Polar metabolites in blood plasma of sedentary adult female F344 rats

Blood plasma was collected from 6-month-old female Fischer 344 rats that served as sedentary controls in an 8-week treadmill endurance training study. Five days a week the controls spent 15 minutes on a stationary treadmill, so that handling was similar to that of the trained rats. Small polar metabolites were measured by ion-pair reversed-phase liquid chromatography with negative-mode mass spectrometry.

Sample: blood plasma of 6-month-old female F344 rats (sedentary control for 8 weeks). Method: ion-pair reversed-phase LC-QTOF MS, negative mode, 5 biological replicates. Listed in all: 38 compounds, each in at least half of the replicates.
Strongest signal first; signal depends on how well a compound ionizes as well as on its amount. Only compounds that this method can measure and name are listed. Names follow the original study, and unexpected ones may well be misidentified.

  Lactic acid
  Leucine
  Malic acid
  Glutamine
  Phenylalanine
  Pyruvic acid
  Tryptophan
  Isoleucine
  Valine
  Tyrosine
  Hexose
  Threonine
  Glucose
  Glutamic acid
  Succinic acid
  Pantothenic acid
  Taurine
  Aspartic acid
  Gluconic acid
  2-Oxoglutaric acid
  Deoxyuridine
  Proline
  Methionine
  Citrulline
  Ornithine
  Alanine
  Citric acid or Isocitric acid
  Glycerol 3-phosphate
  Fumaric acid
  Asparagine
  Creatine
  UDP-N-acetylglucosamine
  Pentose phosphate
  Creatinine
  Hexose phosphate
  Fructose 6-phosphate
  Glutathione disulfide
  Arginine

Lactic acid, the branched-chain amino acids, glutamine and TCA-cycle acids such as malate give the strongest signals, which fits circulating plasma. Signal strength in negative ion mode differs widely between compounds, so ranks are not a direct guide to concentration. Phosphorylated intracellular intermediates such as hexose phosphate, fructose 6-phosphate and UDP-N-acetylglucosamine are weak and may partly reflect release from blood cells.